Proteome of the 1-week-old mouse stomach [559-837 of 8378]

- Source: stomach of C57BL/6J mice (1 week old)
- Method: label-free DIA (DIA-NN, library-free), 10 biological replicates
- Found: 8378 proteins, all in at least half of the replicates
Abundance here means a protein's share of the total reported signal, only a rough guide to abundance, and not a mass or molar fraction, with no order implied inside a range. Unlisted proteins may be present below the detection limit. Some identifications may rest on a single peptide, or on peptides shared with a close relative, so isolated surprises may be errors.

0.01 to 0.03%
symbol	accession	name
Aadat	Q9WVM8	Kynurenine/alpha-aminoadipate aminotransferase, mitochondrial
Acaa1a	Q921H8	3-ketoacyl-CoA thiolase A, peroxisomal
Acadm	P45952	Medium-chain specific acyl-CoA dehydrogenase, mitochondrial
Acads	Q07417	Short-chain specific acyl-CoA dehydrogenase, mitochondrial
Acadvl	P50544	Very long-chain specific acyl-CoA dehydrogenase, mitochondrial
Acly	Q91V92	ATP-citrate synthase
Acox1	Q9R0H0	Peroxisomal acyl-coenzyme A oxidase 1
Actbl2	Q8BFZ3	Beta-actin-like protein 2
Actr1a	P61164	Alpha-centractin
Adh5	P28474	Alcohol dehydrogenase class-3
Ak2	Q9WTP6	Adenylate kinase 2, mitochondrial
Ak3	Q9WTP7	GTP:AMP phosphotransferase AK3, mitochondrial
Aldh1a7	O35945	Aldehyde dehydrogenase, cytosolic 1
Alyref	O08583	THO complex subunit 4
Anxa11	P97384	Annexin A11
Anxa3	O35639	Annexin A3
Anxa7	Q07076	Annexin A7
Aoc3	O70423	Amine oxidase [copper-containing] 3
Aox3	G3X982	Aldehyde oxidase 3
Ap2b1	Q9DBG3	AP-2 complex subunit beta
Arcn1	Q5XJY5	Coatomer subunit delta
Arhgap1	Q5FWK3	Rho GTPase-activating protein 1
Arl8b	Q9CQW2	ADP-ribosylation factor-like protein 8B
Arpc1b	Q9WV32	Actin-related protein 2/3 complex subunit 1B
Asph	Q8BSY0	Aspartyl/asparaginyl beta-hydroxylase
Aspn	Q99MQ4	Asporin
Atic	Q9CWJ9	Bifunctional purine biosynthesis protein ATIC
Atl3	Q91YH5	Atlastin-3
Atp4a	Q64436	Potassium-transporting ATPase alpha chain 1
Atp5mj	P56379	ATP synthase F(0) complex subunit j, mitochondrial
Atp5mk	Q78IK2	ATP synthase F(0) complex subunit k, mitochondrial
Bcat2	O35855	Branched-chain-amino-acid aminotransferase, mitochondrial
Blvrb	Q923D2	Flavin reductase (NADPH)
Cand1	Q6ZQ38	Cullin-associated NEDD8-dissociated protein 1
Capn2	O08529	Calpain-2 catalytic subunit
Capns1	O88456	Calpain small subunit 1
Cavin2	Q63918	Caveolae-associated protein 2
Cavin3	Q91VJ2	Caveolae-associated protein 3
Cbr3	Q8K354	Carbonyl reductase [NADPH] 3
Cct4	P80315	T-complex protein 1 subunit delta
Cct8	P42932	T-complex protein 1 subunit theta
Cnn2	Q08093	Calponin-2
Col15a1	O35206	Collagen alpha-1(XV) chain
Col4a1	P02463	Collagen alpha-1(IV) chain
Copb1	Q9JIF7	Coatomer subunit beta
Copb2	O55029	Coatomer subunit beta'
Copg1	Q9QZE5	Coatomer subunit gamma-1
Coro1b	Q9WUM3	Coronin-1B
Cox7a2	P48771	Cytochrome c oxidase subunit 7A2, mitochondrial
Cpt1a	P97742	Carnitine O-palmitoyltransferase 1, liver isoform
Cse1l	Q9ERK4	Exportin-2
Ctnnb1	Q02248	Catenin beta-1
Ctnnd1	P30999	Catenin delta-1
Ctrl	Q9ER05	Chymopasin
Cyb5b	Q9CQX2	Cytochrome b5 type B
Dars1	Q922B2	Aspartate--tRNA ligase, cytoplasmic
Dctn2	Q99KJ8	Dynactin subunit 2
Ddx1	Q91VR5	ATP-dependent RNA helicase DDX1
Decr1	Q9CQ62	2,4-dienoyl-CoA reductase [(3E)-enoyl-CoA-producing], mitochondrial
Dhx9	O70133	ATP-dependent RNA helicase A
Dynll2	Q9D0M5	Dynein light chain 2, cytoplasmic
Echs1	Q8BH95	Enoyl-CoA hydratase, mitochondrial
Eci1	P42125	Enoyl-CoA delta isomerase 1, mitochondrial
Ehd1	Q9WVK4	EH domain-containing protein 1
Ehhadh	Q9DBM2	Peroxisomal bifunctional enzyme
Eif2s1	Q6ZWX6	Eukaryotic translation initiation factor 2 subunit 1
Eif2s3x	Q9Z0N1	Eukaryotic translation initiation factor 2 subunit 3, X-linked
Eif3a	P23116	Eukaryotic translation initiation factor 3 subunit A
Eif3c	Q8R1B4	Eukaryotic translation initiation factor 3 subunit C
Eif4a3	Q91VC3	Eukaryotic initiation factor 4A-III
Elavl1	P70372	ELAV-like protein 1
Emilin1	Q99K41	EMILIN-1
Ergic3	Q9CQE7	Endoplasmic reticulum-Golgi intermediate compartment protein 3
Erp29	P57759	Endoplasmic reticulum resident protein 29
Erp44	Q9D1Q6	Endoplasmic reticulum resident protein 44
Ethe1	Q9DCM0	Persulfide dioxygenase ETHE1, mitochondrial
Ewsr1	Q61545	RNA-binding protein EWS
Fabp6	P51162	Gastrotropin
Fbl	P35550	rRNA 2'-O-methyltransferase fibrillarin
Fbll1	Q80WS3	RNA 2'-O-methyltransferase FBLL1
Fbln1	Q08879	Fibulin-1
Fbln5	Q9WVH9	Fibulin-5
Fer1l6	E0CZ42	Fer-1-like 6 (C. elegans)
Fermt2	Q8CIB5	Fermitin family homolog 2
Fkbp10	Q61576	Peptidyl-prolyl cis-trans isomerase FKBP10
Fkbp2	P45878	Peptidyl-prolyl cis-trans isomerase FKBP2
Fkbp3	Q62446	Peptidyl-prolyl cis-trans isomerase FKBP3
Flnb	Q80X90	Filamin-B
G3bp1	P97855	Ras GTPase-activating protein-binding protein 1
G6pdx	Q00612	Glucose-6-phosphate 1-dehydrogenase X
Galk1	Q9R0N0	Galactokinase
Glrx	Q9QUH0	Glutaredoxin-1
Glul	P15105	Glutamine synthetase
Gng12	Q9DAS9	Guanine nucleotide-binding protein G(I)/G(S)/G(O) subunit gamma-12
Gng5	Q80SZ7	Guanine nucleotide-binding protein G(I)/G(S)/G(O) subunit gamma-5
Gpx1	P11352	Glutathione peroxidase 1
Grhpr	Q91Z53	Glyoxylate reductase/hydroxypyruvate reductase
Gsdma	Q9EST1	Gasdermin-A
Hdac2	P70288	Histone deacetylase 2
Hdgf	P51859	Hepatoma-derived growth factor
Hnrnpa0	Q9CX86	Heterogeneous nuclear ribonucleoprotein A0
Hnrnpr	Q8VHM5	Heterogeneous nuclear ribonucleoprotein R
Hnrnpul2	Q00PI9	Heterogeneous nuclear ribonucleoprotein U-like protein 2
Hp1bp3	Q3TEA8	Heterochromatin protein 1-binding protein 3
Hprt1	P00493	Hypoxanthine-guanine phosphoribosyltransferase
Hsd17b10	O08756	3-hydroxyacyl-CoA dehydrogenase type-2
Hsd17b11	Q9EQ06	Estradiol 17-beta-dehydrogenase 11
Hsd17b12	O70503	Very-long-chain 3-oxoacyl-CoA reductase
Hspa4	Q61316	Heat shock 70 kDa protein 4
Hyou1	Q9JKR6	Hypoxia up-regulated protein 1
Ide	Q9JHR7	Insulin-degrading enzyme
Idh3a	Q9D6R2	Isocitrate dehydrogenase [NAD] subunit alpha, mitochondrial
Ifi30	Q9ESY9	Gamma-interferon-inducible lysosomal thiol reductase
Immt	Q8CAQ8	MICOS complex subunit Mic60
Impa1	O55023	Inositol monophosphatase 1
Isoc1	Q91V64	Isochorismatase domain-containing protein 1
Itga1	Q3V3R4	Integrin alpha-1
Itga5	P11688	Integrin alpha-5
Kars1	Q99MN1	Lysine--tRNA ligase
Khsrp	Q3U0V1	Far upstream element-binding protein 2
Kpnb1	P70168	Importin subunit beta-1
Krt7	Q9DCV7	Keratin, type II cytoskeletal 7
Lamb1	P02469	Laminin subunit beta-1
Lamb2	Q61292	Laminin subunit beta-2
Lamc1	P02468	Laminin subunit gamma-1
Lamp2	P17047	Lysosome-associated membrane glycoprotein 2
Lgals2	Q9CQW5	Galectin-2
Lgals3	P16110	Galectin-3
Lims2	Q91XD2	LIM and senescent cell antigen-like-containing domain protein 2
Lman2	Q9DBH5	Vesicular integral-membrane protein VIP36
Lmod1	Q8BVA4	Leiomodin-1
Lrrk2	Q5S006	Leucine-rich repeat serine/threonine-protein kinase 2
Ly6d	P35459	Lymphocyte antigen 6D
Lypd8l	Q6YI28	EP1
Magea6	O89010	MAGE family member A6
Mapre1	Q61166	Microtubule-associated protein RP/EB family member 1
Matr3	Q8K310	Matrin-3
Me1	P06801	NADP-dependent malic enzyme
Mgst1	Q91VS7	Microsomal glutathione S-transferase 1
Mocs3	A2BDX3	Adenylyltransferase and sulfurtransferase MOCS3
Mtarc2	Q922Q1	Mitochondrial amidoxime reducing component 2
Muc6	Q80T03	Mucin-6
Myh10	Q61879	Myosin-10
Myo1c	Q9WTI7	Unconventional myosin-Ic
Myo1d	Q5SYD0	Unconventional myosin-Id
Myo5c	E9Q1F5	Myosin VC
Naxe	Q8K4Z3	NAD(P)H-hydrate epimerase
Ncam1	P13595	Neural cell adhesion molecule 1
Ndufa13	Q9ERS2	NADH dehydrogenase [ubiquinone] 1 alpha subcomplex subunit 13
Ndufb1	P0DN34	NADH dehydrogenase [ubiquinone] 1 beta subcomplex subunit 1
Ndufb10	Q9DCS9	NADH dehydrogenase [ubiquinone] 1 beta subcomplex subunit 10
Ndufb11	O09111	NADH dehydrogenase [ubiquinone] 1 beta subcomplex subunit 11, mitochondrial
Ndufb3	Q9CQZ6	NADH dehydrogenase [ubiquinone] 1 beta subcomplex subunit 3
Ndufb6	Q3UIU2	NADH dehydrogenase [ubiquinone] 1 beta subcomplex subunit 6
Ndufb8	Q9D6J5	NADH dehydrogenase [ubiquinone] 1 beta subcomplex subunit 8, mitochondrial
Ndufc2	Q9CQ54	NADH dehydrogenase [ubiquinone] 1 subunit C2
Ndufs1	Q91VD9	NADH-ubiquinone oxidoreductase 75 kDa subunit, mitochondrial
Ndufs2	Q91WD5	NADH dehydrogenase [ubiquinone] iron-sulfur protein 2, mitochondrial
Ndufs3	Q9DCT2	NADH dehydrogenase [ubiquinone] iron-sulfur protein 3, mitochondrial
Ndufs8	Q8K3J1	NADH dehydrogenase [ubiquinone] iron-sulfur protein 8, mitochondrial
Ndufv1	Q91YT0	NADH dehydrogenase [ubiquinone] flavoprotein 1, mitochondrial
Neb	A0A571BF58	Nebulin
Nedd4	P46935	E3 ubiquitin-protein ligase NEDD4
Nedd8	P29595	Ubiquitin-like protein NEDD8
Npc2	Q9Z0J0	NPC intracellular cholesterol transporter 2
Nptn	P97300	Neuroplastin
Nucks1	Q80XU3	Nuclear ubiquitous casein and cyclin-dependent kinase substrate 1
Oat	P29758	Ornithine aminotransferase, mitochondrial
Ogn	Q62000	Mimecan
Pafah1b1	P63005	Platelet-activating factor acetylhydrolase IB subunit beta
Palld	Q9ET54	Palladin
Parva	Q9EPC1	Alpha-parvin
Pdhb	Q9D051	Pyruvate dehydrogenase E1 component subunit beta, mitochondrial
Pdia2	D3Z6P0	Protein disulfide-isomerase A2
Pdlim5	Q8CI51	PDZ and LIM domain protein 5
Pgrmc2	Q80UU9	Membrane-associated progesterone receptor component 2
Phb1	P67778	Prohibitin 1
Phgdh	Q61753	D-3-phosphoglycerate dehydrogenase
Pla2g1b	Q9Z0Y2	Phospholipase A2
Plp2	Q9R1Q7	Proteolipid protein 2
Por	P37040	NADPH--cytochrome P450 reductase
Ppic	P30412	Peptidyl-prolyl cis-trans isomerase C
Ppp1cb	P62141	Serine/threonine-protein phosphatase PP1-beta catalytic subunit
Prkacb	P68181	cAMP-dependent protein kinase catalytic subunit beta
Prkcsh	O08795	Glucosidase 2 subunit beta
Prpf19	Q99KP6	Pre-mRNA-processing factor 19
Prph	P15331	Peripherin
Psma2	P49722	Proteasome subunit alpha type-2
Psma3	O70435	Proteasome subunit alpha type-3
Psma5	Q9Z2U1	Proteasome subunit alpha type-5
Psmb4	P99026	Proteasome subunit beta type-4
Psmb6	Q60692	Proteasome subunit beta type-6
Psmb7	P70195	Proteasome subunit beta type-7
Psmc1	P62192	26S proteasome regulatory subunit 4
Psmc3	O88685	26S proteasome regulatory subunit 6A
Psmd2	Q8VDM4	26S proteasome non-ATPase regulatory subunit 2
Psmd8	Q9CX56	26S proteasome non-ATPase regulatory subunit 8
Ptgr3	Q8BGC4	Prostaglandin reductase-3
Rab2a	P53994	Ras-related protein Rab-2A
Rab35	Q6PHN9	Ras-related protein Rab-35
Rab7a	P51150	Ras-related protein Rab-7a
Rab8a	P55258	Ras-related protein Rab-8A
Rad23b	P54728	UV excision repair protein RAD23 homolog B
Ralb	Q9JIW9	Ras-related protein Ral-B
Ranbp1	P34022	Ran-specific GTPase-activating protein
Rcc2	Q8BK67	Protein RCC2
Reep5	Q60870	Receptor expression-enhancing protein 5
Rpl37a	P61514	Large ribosomal subunit protein eL43
Rps6ka3	P18654	Ribosomal protein S6 kinase alpha-3
Rras	P10833	Ras-related protein R-Ras
Rtcb	Q99LF4	RNA-splicing ligase RtcB homolog
Rtn4	Q99P72	Reticulon-4
Sar1b	Q9CQC9	Small COPII coat GTPase SAR1B
Sbsn	Q8CIT9	Suprabasin
Sdha	Q8K2B3	Succinate dehydrogenase [ubiquinone] flavoprotein subunit, mitochondrial
Sec22b	O08547	Vesicle-trafficking protein SEC22b
Sec31a	Q3UPL0	Protein transport protein Sec31A
Sec61a1	P61620	Protein transport protein Sec61 subunit alpha isoform 1
Selenbp1	P17563	Methanethiol oxidase
Sepsecs	Q6P6M7	O-phosphoseryl-tRNA(Sec) selenium transferase
Septin11	Q8C1B7	Septin-11
Septin2	P42208	Septin-2
Septin7	O55131	Septin-7
Serpinb6	Q60854	Serpin B6
Sh3bgrl3	Q91VW3	SH3 domain-binding glutamic acid-rich-like protein 3
Skp1	Q9WTX5	S-phase kinase-associated protein 1
Slc25a11	Q9CR62	Mitochondrial 2-oxoglutarate/malate carrier protein
Slc25a28	Q8R0Z5	Mitoferrin-2
Snrnp70	Q62376	U1 small nuclear ribonucleoprotein 70 kDa
Snrpd2	P62317	Small nuclear ribonucleoprotein Sm D2
Snrpd3	P62320	Small nuclear ribonucleoprotein Sm D3
Snrpg	P62309	Small nuclear ribonucleoprotein G
Snu13	Q9D0T1	NHP2-like protein 1
Snx3	O70492	Sorting nexin-3
Sorbs1	Q62417	Sorbin and SH3 domain-containing protein 1
Spink5	Q148R4	Serine peptidase inhibitor, Kazal type 5
Spmap2l	Q9DA15	Sperm microtubule associated protein 2-like
Sptbn1	Q62261	Spectrin beta chain, non-erythrocytic 1
Srm	Q64674	Spermidine synthase
Ssb	P32067	Lupus La protein homolog
St13	Q99L47	Hsc70-interacting protein
Stip1	Q60864	Stress-induced-phosphoprotein 1
Stmn1	P54227	Stathmin
Sucla2	Q9Z2I9	Succinate--CoA ligase [ADP-forming] subunit beta, mitochondrial
Suclg2	Q9Z2I8	Succinate--CoA ligase [GDP-forming] subunit beta, mitochondrial
Sult1c2	Q9D939	Sulfotransferase 1C2
Synm	Q70IV5	Synemin
Tbc1d8b	A3KGB4	TBC1 domain family member 8B
Tbca	P48428	Tubulin-specific chaperone A
Tcp1	P11983	T-complex protein 1 subunit alpha
Tecpr2	Q3UH45	Tectonin beta-propeller repeat-containing 2
Tecr	Q9CY27	Very-long-chain enoyl-CoA reductase
Tgfb1i1	Q62219	Transforming growth factor beta-1-induced transcript 1 protein
Tgm2	P21981	Protein-glutamine gamma-glutamyltransferase 2
Tmed9	Q99KF1	Transmembrane emp24 domain-containing protein 9
Tmsb4x	P20065	Thymosin beta-4
Tnc	Q80YX1	Tenascin
Tns1	E9Q0S6	Tensin-1
Tnxb	A0A5F8MPH8	Tenascin XB
Tpm3	P21107	Tropomyosin alpha-3 chain
Tst	P52196	Thiosulfate sulfurtransferase
Ttn	A2ASS6	Titin
Txndc12	Q9CQU0	Thioredoxin domain-containing protein 12
Txndc17	Q9CQM5	Thioredoxin domain-containing protein 17
Txndc5	Q91W90	Thioredoxin domain-containing protein 5
Txnl1	Q8CDN6	Thioredoxin-like protein 1
Ube2d2	P62838	Ubiquitin-conjugating enzyme E2 D2
Ube2i	P63280	SUMO-conjugating enzyme UBC9
Ube2l3	P68037	Ubiquitin-conjugating enzyme E2 L3
Ubxn1	Q922Y1	UBX domain-containing protein 1
Uchl1	Q9R0P9	Ubiquitin carboxyl-terminal hydrolase isozyme L1
Uqcrh	P99028	Cytochrome b-c1 complex subunit 6, mitochondrial
Usp21	Q9QZL6	Ubiquitin carboxyl-terminal hydrolase 21
Usp5	P56399	Ubiquitin carboxyl-terminal hydrolase 5
Usp9y	F8VPU6	Ubiquitin carboxyl-terminal hydrolase 9Y
Vapa	Q9WV55	Vesicle-associated membrane protein-associated protein A
Vasp	P70460	Vasodilator-stimulated phosphoprotein
Vdac3	Q60931	Non-selective voltage-gated ion channel VDAC3
Vps35	Q9EQH3	Vacuolar protein sorting-associated protein 35